## tnnt3b – Tnnt3b protein in Danio rerio

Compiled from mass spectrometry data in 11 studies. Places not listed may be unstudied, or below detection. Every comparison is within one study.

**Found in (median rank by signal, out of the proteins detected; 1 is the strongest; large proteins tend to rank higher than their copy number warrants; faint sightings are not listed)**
larval trunk; rank 13 of 5700 (1 study)
larva; rank 97 of 3700 (2 studies, 40 to 150)
telencephalon; rank 79 of 130 (1 study)
atrium; rank 730 of 5300 (1 study)
embryo; rank 350 of 1000 (2 studies, 60 to 640)
liver; rank 340 of 700 (1 study)
testis; rank 490 of 1100 (1 study)
endothelial cells; rank 740 of 2000 (1 study)
eye; rank 940 of 2700 (1 study)

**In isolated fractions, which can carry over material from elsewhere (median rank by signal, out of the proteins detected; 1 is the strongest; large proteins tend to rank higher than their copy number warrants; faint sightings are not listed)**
skeletal muscle, mitochondria; rank 18 of 1100 (1 study)